H671_2g6218 Phospholipase A-2-activating protein in Cricetulus griseus

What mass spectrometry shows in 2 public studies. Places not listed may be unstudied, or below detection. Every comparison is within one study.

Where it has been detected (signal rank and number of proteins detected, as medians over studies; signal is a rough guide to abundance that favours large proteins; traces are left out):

• V79 cells: #740 of 2200 (1 study)
• CHO cells: #620 of 1100 (1 study)

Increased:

• concentrated feed (hyperosmolality) vs control medium addition, day 8 — CHO DP-12 cells in fed-batch suspension culture, day 8 — 1.6-fold (n=4)